# Arabidopsis thaliana RH13, DEAD-box ATP-dependent RNA helicase 13

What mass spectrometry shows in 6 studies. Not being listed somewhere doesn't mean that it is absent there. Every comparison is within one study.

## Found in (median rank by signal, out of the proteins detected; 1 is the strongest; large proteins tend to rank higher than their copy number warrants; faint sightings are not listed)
cell suspension culture: no. 2900 of 4800 (1 study)

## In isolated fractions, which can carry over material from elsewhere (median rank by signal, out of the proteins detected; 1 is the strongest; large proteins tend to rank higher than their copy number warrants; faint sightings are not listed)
cell suspension culture, soluble fraction: no. 1500 of 6000 (1 study)

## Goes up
phosphate vs phosphate-starved, in Arabidopsis thaliana suspension cell cultures: 2.2× (n=4)
phosphite vs phosphate-starved, in Arabidopsis thaliana suspension cell cultures: 2.3× (n=4)

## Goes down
lon1-1 mutant vs wild type Col-0, in 8-day-old dark-grown seedlings of Arabidopsis thaliana: 2.5× (n=3)
light-grown vs dark-grown, in Arabidopsis thaliana cell suspension cultures: 1.6× (n=4)

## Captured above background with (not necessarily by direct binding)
SPL-GFP anti-GFP pull-down vs input, in anti-GFP pull-downs from nuclear extracts of induced inflorescences of Arabidopsis thaliana pSPL:SPL-GFP pAP1:AP1-GR ap1 cal plants at 9 days after induction vs nuclear extracts of induced inflorescences of Arabidopsis thaliana pSPL:SPL-GFP pAP1:AP1-GR ap1 cal plants at 9 days after induction: 3.5× (n=4)
VRN1-FLAG line #24 IP vs IP in wild type without the transgene, in anti-FLAG immunoprecipitates from crosslinked nuclei of Arabidopsis thaliana seedlings: 8.3× (n=2)
VRN1-FLAG line #37 IP vs IP in wild type without the transgene, in anti-FLAG immunoprecipitates from crosslinked nuclei of Arabidopsis thaliana seedlings: 11× (n=2)